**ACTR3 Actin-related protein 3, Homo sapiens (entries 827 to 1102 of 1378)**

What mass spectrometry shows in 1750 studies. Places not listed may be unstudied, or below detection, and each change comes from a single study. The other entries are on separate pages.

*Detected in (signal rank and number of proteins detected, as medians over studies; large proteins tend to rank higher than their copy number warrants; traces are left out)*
- induced hepatocytes  no. 1000 of 5900 (1 study)
- HD-MB03 cells  no. 890 of 4300 (2 studies, 460 to 1300)
- T-ALL cells  no. 940 of 4800 (2 studies, 600 to 1300)
- tubulointerstitium  no. 490 of 1300 (1 study)
- HEK293A cells  no. 900 of 4400 (1 study)
- HBLAK cells  no. 680 of 2400 (1 study)
- skeletal muscle organoids  no. 420 of 920 (1 study)
- PNT1A cells  no. 1000 of 5300 (1 study)
- dental plaque (microbial community with Homo sapiens)  no. 700 of 2500 (1 study)
- embryo  no. 490 of 1200 (1 study)
- vestibular schwannoma  no. 330 of 530 (1 study)
- C-33 A cells  no. 540 of 1400 (1 study)
- stem cell-derived cerebral organoids  no. 1100 of 5600 (1 study)
- blood plasma  no. 470 of 1000 (3 studies, 370 to 490)
- Huh7 cells (Homo sapiens with MERS coronavirus)  no. 1200 of 6900 (1 study)
- SCC-25 cells  no. 850 of 3300 (1 study)
- skull bone marrow  no. 980 of 4300 (1 study)
- Huh7 cells (Homo sapiens with SARS coronavirus)  no. 1200 of 6500 (1 study)
- retina  no. 960 of 4100 (2 studies, 860 to 1100)
- H460 cells  no. 1000 of 4800 (2 studies, 910 to 1200)
- fibroblasts (Homo sapiens with Human betaherpesvirus 5)  no. 1300 of 6900 (1 study)
- reticulocytes  no. 520 of 1200 (1 study)
- inner limiting membrane  no. 400 of 670 (1 study)
- AMO-1 cells  no. 970 of 3900 (2 studies, 930 to 1000)
- HepaRG cells  no. 730 of 2200 (3 studies, 600 to 910)
- amniotic fluid cells  no. 730 of 2200 (2 studies, 400 to 1100)
- motor cortex  no. 860 of 3000 (1 study)
- follicular fluid  no. 490 of 980 (1 study)
- ovary  no. 960 of 3600 (2 studies, 820 to 1100)
- VL-17A cells  no. 1300 of 6100 (1 study)
- 3D intestinal model (Homo sapiens with Entamoeba histolytica)  no. 570 of 1200 (1 study)
- heart  no. 850 of 2800 (5 studies, 750 to 1200)
- cerebellar white matter  no. 490 of 890 (1 study)
- 1411H cells  no. 750 of 2100 (1 study)
- heart left ventricle  no. 930 of 3100 (5 studies, 780 to 1200)
- cerebellar cortex  no. 470 of 790 (1 study)
- gingival epithelial cells  no. 560 of 1100 (1 study)
- inner annulus fibrosus  no. 520 of 970 (1 study)
- NP/inner annulus fibrosus  no. 540 of 990 (1 study)
- interventricular septum  no. 1300 of 5400 (1 study)
- limbal epithelial stem cells  no. 1100 of 4100 (1 study)
- HCC827 cells  no. 1200 of 4500 (2 studies, 590 to 1800)
- NCI-H660 cells  no. 1700 of 9500 (1 study)
- myocardium  no. 940 of 2800 (1 study)
- vertebral bone marrow  no. 500 of 760 (1 study)
- muscle-tendon tissue  no. 1000 of 3000 (1 study)
- bone marrow plasma cells  no. 1200 of 3900 (1 study)
- sperm  no. 1100 of 3300 (8 studies, middle half 650 to 1200)
- HCT-15 cells  no. 1400 of 5900 (2 studies, 810 to 2100)
- lung airway cells  no. 720 of 1500 (1 study)
- striatum  no. 540 of 840 (1 study)
- urine  no. 860 of 2100 (4 studies, 340 to 1200)
- subplate  no. 550 of 830 (1 study)
- lateral ganglionic eminence  no. 540 of 770 (1 study)
- ventricular zone  no. 990 of 2600 (1 study)
- D283 Med cells  no. 1900 of 9600 (1 study)
- testis  no. 1500 of 5700 (1 study)
- intracellular in epithelial cells (Pseudomonas aeruginosa with Homo sapiens)  no. 1400 of 4200 (1 study)
- bone marrow reticulocytes  no. 880 of 1700 (1 study)
- skeletal muscle  no. 1000 of 2400 (13 studies, middle half 690 to 1300)
- CHME3 cells  no. 1300 of 3800 (1 study)
- RERF-LC-KJ cells  no. 1300 of 3300 (1 study)
- imBMEP-A cells  no. 1400 of 3500 (1 study)
- skeletal muscle fibers  no. 1000 of 1800 (5 studies, 800 to 1100)
- seminal vesicle  no. 1100 of 1800 (1 study)
- SUIT-2.028 cells  no. 1100 of 1700 (1 study)
- appendix  no. 1200 of 2000 (1 study)
- PEO1 cells  no. 2100 of 6300 (1 study)
- vertebra bone marrow  no. 2000 of 5400 (1 study)
- B-ALL cells  no. 1300 of 1800 (1 study)
- soleus muscle  no. 2300 of 4700 (2 studies, 1100 to 3400)
- OV231 cells  no. 2900 of 7200 (1 study)
- mammary xenograft tumor (Homo sapiens with Mus musculus)  no. 4700 of 8100 (1 study)

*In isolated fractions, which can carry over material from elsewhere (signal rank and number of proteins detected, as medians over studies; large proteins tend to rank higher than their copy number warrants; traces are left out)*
- RT4 cells, amyloid fraction  no. 36 of 1300 (1 study)
- primary NK cells, extracellular vesicles  no. 62 of 1700 (1 study)
- MT-2 cells, culture medium (Homo sapiens with human T-lymphotropic virus 1)  no. 43 of 830 (1 study)
- THP-1 cells, culture medium  no. 67 of 2000 (1 study)
- platelets, extracellular vesicles  no. 44 of 810 (1 study)
- CD4+ T cells, extracellular vesicles  no. 50 of 1000 (1 study)
- iPSC-derived motor neurons, synaptosomes  no. 93 of 3300 (1 study)
- MHCCLM3 cells, extracellular vesicles  no. 64 of 1500 (1 study)
- MHCC97L cells, extracellular vesicles  no. 67 of 1500 (1 study)
- PLB-985 cells, extracellular vesicles  no. 69 of 1500 (1 study)
- activated naive B cells, nucleus  no. 17 of 86 (1 study)
- PLB-985 cells, extracellular vesicles (Homo sapiens with Aspergillus fumigatus)  no. 73 of 1500 (1 study)
- hippocampus, RIPA buffer extract  no. 120 of 4200 (1 study)
- neutrophils, cytosol  no. 62 of 980 (2 studies, 59 to 66)
- foreskin fibroblasts, nucleus  no. 140 of 4500 (1 study)
- HUVEC, culture medium  no. 110 of 3100 (1 study)
- regulatory T cells, extracellular vesicles  no. 60 of 840 (1 study)
- engineered vascular tissue, soluble extract  no. 190 of 8100 (1 study)
- hippocampus, lysis buffer extract  no. 140 of 4300 (1 study)
- CD8+ T cells, extracellular vesicles  no. 55 of 580 (1 study)
- RPE-1 cells, cell-derived extracellular matrix  no. 84 of 1200 (1 study)
- circulating angiogenic cells, culture medium  no. 81 of 1100 (1 study)
- keratinocytes, integrin adhesion complexes  no. 95 of 1500 (1 study)
- natural killer cells, extracellular vesicles  no. 67 of 700 (1 study)
- cancer-associated myofibroblasts, culture medium  no. 82 of 1000 (1 study)
- MOLM-14 cells, extracellular vesicles  no. 140 of 2800 (1 study)
- fibroblasts, mitochondria-enriched membranes  no. 140 of 3100 (1 study)
- lung, soluble fraction  no. 140 of 2300 (1 study)
- gastric mucus, mucus  no. 94 of 970 (1 study)
- LS1034 cells, culture medium  no. 230 of 5700 (1 study)
- engineered vascular tissue, ECM-enriched extract (guanidine)  no. 270 of 7800 (1 study)
- U937 cells, culture medium  no. 140 of 2100 (1 study)
- HL-60 cells, SMA-resistant membranes  no. 120 of 1400 (1 study)
- 3D bone model, culture medium  no. 150 of 2300 (1 study)
- THP-1 macrophages, culture medium  no. 110 of 1200 (3 studies, 33 to 150)
- Jurkat cells, extracellular vesicles  no. 210 of 4100 (2 studies, 170 to 240)
- MOLM-13 cells, mitochondria  no. 150 of 2100 (1 study)
- brain microvascular endothelial cells, extracellular vesicles  no. 130 of 1500 (3 studies, 110 to 260)
- pancreatic stellate cells, culture medium  no. 150 of 2100 (1 study)
- iPSC-derived cortical neurons, insoluble fraction  no. 180 of 3200 (1 study)
- platelets, secretome  no. 140 of 1900 (1 study)
- bronchoalveolar lavage fluid, depleted of abundant proteins  no. 140 of 1700 (1 study)
- BEAS-2B cells, nucleus  no. 200 of 3600 (1 study)
- monocyte-derived macrophages, culture medium  no. 100 of 930 (1 study)
- virions (Human betaherpesvirus 5 with Homo sapiens)  no. 170 of 2300 (2 studies, 110 to 220)
- cancer-associated fibroblasts, culture medium  no. 230 of 4100 (1 study)
- HIPEC cells, extracellular vesicles (Homo sapiens with Human betaherpesvirus 5)  no. 180 of 2300 (1 study)
- DiFi cells, extracellular nanoparticles  no. 130 of 1300 (1 study)
- MDA-MB-231 cells, cytosol  no. 240 of 4200 (1 study)
- SK-BR-3 cells, membranes  no. 190 of 2500 (1 study)
- NB-EBC1 cells, plasma membrane  no. 270 of 5000 (1 study)
- fibroblasts, cytosol  no. 300 of 6100 (1 study)
- ASC52telo cells, extracellular vesicles  no. 230 of 3700 (1 study)
- vascular smooth muscle cells, extracellular vesicles  no. 240 of 3900 (1 study)
- HIPEC cells, extracellular vesicles  no. 180 of 2200 (1 study)
- pancreatic ductal adenocarcinoma cells, secretome  no. 220 of 3100 (1 study)
- coronary artery endothelial cells, nucleus  no. 130 of 1200 (1 study)
- MCF10A cells, extracellular vesicles  no. 140 of 1300 (2 studies, 130 to 160)
- endometrial tumor, extracellular vesicles  no. 120 of 900 (1 study)
- prefrontal cortex, small extracellular vesicles  no. 90 of 510 (1 study)
- fibroblasts, cytosol (Homo sapiens with Murine respirovirus)  no. 310 of 5900 (1 study)
- MDA-MB-231 cells, sheddome supernatant  no. 180 of 2100 (1 study)
- RKO cells, culture medium  no. 190 of 2200 (1 study)
- lung cancer cell lines, culture medium  no. 260 of 4100 (1 study)
- H1650 cells, culture medium  no. 110 of 730 (1 study)
- neutrophils, neutrophil extracellular traps  no. 100 of 640 (1 study)
- MIHA cells, extracellular vesicles  no. 180 of 1800 (1 study)
- adipose-derived mesenchymal stromal cells, culture medium  no. 260 of 3700 (2 studies, 220 to 290)
- pancreatic cancer cell lines, culture medium  no. 270 of 4100 (1 study)
- MDS-L cells, nucleus  no. 220 of 2400 (1 study)
- colorectal cancer cell lines, culture medium  no. 290 of 4100 (1 study)
- foreskin fibroblasts, cytoplasm  no. 350 of 5900 (1 study)
- NBL-S cells, plasma membrane  no. 320 of 4800 (1 study)
- HL-60 cells, nucleus  no. 180 of 1600 (2 studies, 130 to 240)
- iPSC-derived cardiac fibroblast matrix, decellularized extracellular matrix  no. 350 of 5700 (1 study)
- trophectoderm stem cells, extracellular vesicles  no. 220 of 2300 (1 study)
- SW480 cells, extracellular vesicles  no. 190 of 1600 (2 studies, 54 to 330)
- dental pulp stem cells, culture medium  no. 230 of 2300 (1 study)
- MCF-7 cells, extracellular vesicles  no. 220 of 2100 (3 studies, 160 to 340)
- iPSC-derived astrocytes, extracellular vesicles  no. 290 of 3600 (1 study)
- T cells, extracellular vesicles  no. 110 of 560 (1 study)
- HEK293T cells, gel filtration complex fractions  no. 190 of 1500 (1 study)
- appendix, lysosome-enriched fraction  no. 220 of 2100 (1 study)
- seminal plasma, extracellular vesicles  no. 230 of 2200 (1 study)
- AGS cells, extracellular vesicles (Homo sapiens with Helicobacter pylori)  no. 190 of 1600 (1 study)
- PANC-1 cells, culture medium  no. 260 of 2800 (1 study)
- MDA-MB-231 cells, culture medium  no. 240 of 2300 (4 studies, 130 to 330)
- angular gyrus, Sarkosyl-soluble fraction  no. 320 of 4000 (1 study)
- LN-308 cells, culture medium  no. 160 of 1100 (1 study)
- LNCaP cells, extracellular vesicles  no. 310 of 3800 (1 study)
- JEG-3 cells, extracellular vesicles (Homo sapiens with Zika virus)  no. 210 of 1600 (1 study)
- endometrial stromal cells, culture medium  no. 130 of 620 (1 study)
- Caco-2 cells, membranes  no. 270 of 2600 (1 study)
- Caco-2 cells, extracellular vesicles  no. 220 of 1700 (1 study)
- HEK293F cells, sucrose cushion pellet  no. 240 of 2000 (1 study)
- MIA PaCa-2 cells, soluble fraction  no. 240 of 2000 (1 study)
- HUVEC, extracellular vesicles (Homo sapiens with Zika virus)  no. 140 of 660 (1 study)
- brain microvascular endothelial cells, culture medium  no. 220 of 1700 (1 study)
- glioblastoma cells, mitochondria-associated membranes  no. 460 of 7500 (1 study)
- mesenchymal stem cells, culture medium  no. 170 of 950 (1 study)
- MEG-01 cells, secretome  no. 260 of 2300 (1 study)
- C-33 A cells, cytoplasm  no. 260 of 2300 (1 study)
- stem cells from human exfoliated deciduous teeth, culture medium  no. 260 of 2100 (1 study)
- OE21 cells, culture medium  no. 190 of 1200 (1 study)
- mesenchymal stromal cells, extracellular vesicles  no. 260 of 2200 (1 study)
- fibroblasts, organelles (Homo sapiens with Murine respirovirus)  no. 460 of 6700 (1 study)
- PC-3 cells, membranes  no. 380 of 4600 (1 study)
- endothelial cells, soluble fraction  no. 130 of 530 (1 study)
- JEG-3 cells, extracellular vesicles  no. 230 of 1600 (1 study)
- hemodialysis filter membrane eluate, eluate  no. 180 of 1000 (1 study)
- ARPE-19 cells, early endosomes  no. 290 of 2600 (1 study)
- adipocytes, culture medium  no. 220 of 1600 (1 study)
- MDA-MB-468 cells, culture medium  no. 280 of 2400 (1 study)
- salivary pellicle, 3-min pellicle  no. 120 of 440 (1 study)
- saliva, extracellular vesicles  no. 170 of 900 (2 studies, 160 to 190)
- fibroblasts, organelles  no. 470 of 6700 (1 study)
- KE-37 cells, centrosomes  no. 320 of 3000 (1 study)
- COLO 205 cells, extracellular vesicles  no. 270 of 2100 (1 study)
- H1703 cells, culture medium  no. 190 of 1100 (1 study)
- iPSC-derived astrocytes, extracellular vesicles (Homo sapiens with JC polyomavirus)  no. 350 of 3600 (1 study)
- bone marrow mesenchymal stem cells, culture medium  no. 170 of 870 (1 study)
- white matter, extracellular vesicles  no. 350 of 3500 (1 study)
- keratinocytes, culture medium  no. 240 of 1600 (1 study)
- fetal cortex cerebroids, cellular CHAPS-soluble fraction  no. 310 of 2700 (1 study)
- A549 cells, early endosomes (Homo sapiens with Influenza A virus)  no. 510 of 7400 (1 study)
- blood plasma, extracellular vesicles  no. 210 of 1200 (6 studies, 95 to 380)
- PANC-1 cells, extracellular vesicles  no. 300 of 2500 (1 study)
- MDA-MB-231 cells, extracellular vesicles  no. 240 of 1600 (6 studies, 210 to 400)
- blood plasma, depleted of abundant proteins  no. 310 of 2600 (4 studies, 190 to 480)
- glioblastoma cells, culture medium  no. 300 of 2300 (2 studies, 140 to 450)
- NLF cells, plasma membrane  no. 410 of 4300 (1 study)
- AGS cells, extracellular vesicles  no. 240 of 1400 (1 study)
- placental mesenchymal stromal cells, extracellular vesicles  no. 180 of 880 (1 study)
- PNT2 cells, membranes  no. 340 of 3000 (1 study)
- SiHa cells, cytoplasm  no. 290 of 2200 (1 study)
- KM12L4a cells, culture medium  no. 340 of 2700 (1 study)
- aorta, anion exchange late peak  no. 220 of 1200 (1 study)
- H522 cells, culture medium  no. 230 of 1300 (1 study)
- breast fibroblasts, extracellular vesicles  no. 220 of 1100 (1 study)
- bone marrow, extracellular vesicles  no. 200 of 950 (1 study)
- fetal cortex cerebroids, insoluble extracellular matrix fraction  no. 320 of 2500 (1 study)
- HCT116 cells, membranes  no. 400 of 3800 (1 study)
- leukocyte- and platelet-rich fibrin, culture medium  no. 200 of 900 (1 study)
- MIA PaCa-2 cells, culture medium  no. 330 of 2600 (2 studies, 300 to 370)
- SW480 cells, culture medium  no. 400 of 3700 (2 studies, 200 to 600)
- aorta, whole extract  no. 230 of 1200 (1 study)
- KG-1a cells, SMA-resistant membranes  no. 340 of 2700 (1 study)
- dermis, salt-extractable matrix  no. 170 of 640 (1 study)
- HepG2 cells, culture medium  no. 230 of 1100 (1 study)
- IMR-90 cells, lysosomes  no. 250 of 1300 (1 study)
- skin, cellular extract  no. 260 of 1500 (1 study)
- cerebral cortex, synaptoneurosomes  no. 510 of 5400 (1 study)
- liver, low-speed pellet  no. 420 of 3600 (1 study)
- HEK293F cells, cytosol  no. 380 of 2900 (1 study)
- blood serum, depleted of abundant proteins  no. 240 of 1200 (1 study)
- HCT116 cells, cytoplasm  no. 380 of 3000 (2 studies, 320 to 440)
- cerebral cortex, microvessels  no. 540 of 6100 (1 study)
- amniotic fluid, extracellular vesicles  no. 410 of 3400 (3 studies, 400 to 500)
- A3.01 cells, extracellular vesicles  no. 200 of 770 (1 study)
- amniotic epithelial cells, culture medium  no. 210 of 890 (1 study)
- HT-1197 cells, amyloid fraction  no. 270 of 1500 (1 study)
- BEAS-2B cells, cytoplasm  no. 440 of 3800 (1 study)
- HS-5 cells, culture medium  no. 320 of 1900 (1 study)
- HaCaT cells, culture medium  no. 250 of 1100 (1 study)
- glioma cells, extracellular vesicles  no. 230 of 980 (1 study)
- Caco-2 cells, culture medium  no. 340 of 2100 (2 studies, 320 to 360)
- A549 cells, late endosomes (Homo sapiens with Influenza A virus)  no. 630 of 7200 (1 study)
- umbilical vein endothelial cells, mitochondria  no. 400 of 2900 (1 study)
- MDA-MB-231 cells, nucleus  no. 510 of 4600 (1 study)
- HT-29 cells, extracellular vesicles  no. 360 of 2300 (1 study)
- AC16 cells, extracellular vesicles  no. 340 of 2000 (1 study)
- breast adipose tissue, extracellular vesicles  no. 360 of 2300 (1 study)
- dermal fibroblasts, extracellular matrix  no. 280 of 1400 (1 study)
- 16HBE14o- cells, microvesicles  no. 470 of 3800 (1 study)
- LoVo cells, extracellular vesicles  no. 340 of 2000 (1 study)
- lung fibroblasts, extracellular matrix  no. 220 of 850 (1 study)
- Huh7 cells, polysomes  no. 260 of 1100 (1 study)
- A431 cells, culture medium  no. 260 of 1100 (1 study)
- A549 cells, culture medium  no. 410 of 2900 (2 studies, 210 to 620)
- pancreatic cancer cells, culture medium  no. 280 of 1300 (1 study)
- HEK293 cells, soluble fraction  no. 510 of 4300 (1 study)
- carotid atherosclerotic plaque, extracellular vesicles  no. 260 of 1100 (1 study)
- H1975 cells, culture medium  no. 270 of 1200 (1 study)
- amniotic mesenchymal stem cells, culture medium  no. 250 of 970 (1 study)
- retina, extracellular vesicles  no. 290 of 1300 (1 study)
- HBEC34-KT cells, culture medium  no. 300 of 1400 (1 study)
- HCT116 cells, culture medium  no. 400 of 2400 (2 studies, 340 to 460)
- wound fluid, peptide fraction (<30 kDa filtrate)  no. 240 of 840 (1 study)
- urine, extracellular vesicles  no. 390 of 2300 (2 studies, 300 to 480)
- HUVEC, extracellular matrix deposit  no. 340 of 1700 (1 study)
- ascites, extracellular vesicles  no. 320 of 1500 (1 study)
- pancreatic cancer stem cells, culture medium  no. 320 of 1400 (1 study)
- C91/PL cells, virions (Homo sapiens with Human T-lymphotropic virus 1)  no. 390 of 2100 (1 study)
- 16HBE14o- cells, microvesicles (Homo sapiens with Mycobacteroides abscessus)  no. 570 of 4500 (1 study)
- breast cancer cell lines, culture medium  no. 320 of 1500 (1 study)
- fibroblasts, nucleus  no. 700 of 6600 (1 study)
- fibroblasts, culture medium  no. 310 of 1300 (1 study)
- BJ fibroblasts, protein aggregates  no. 330 of 1500 (1 study)
- placenta, extracellular matrix  no. 280 of 1100 (1 study)
- IMR-90 cells, insoluble fraction  no. 740 of 7300 (1 study)
- glomerulus, cellular fraction  no. 410 of 2300 (1 study)
- aorta, heparin cation exchange peak  no. 380 of 1900 (1 study)
- BxPC-3 cells, culture medium  no. 440 of 2600 (1 study)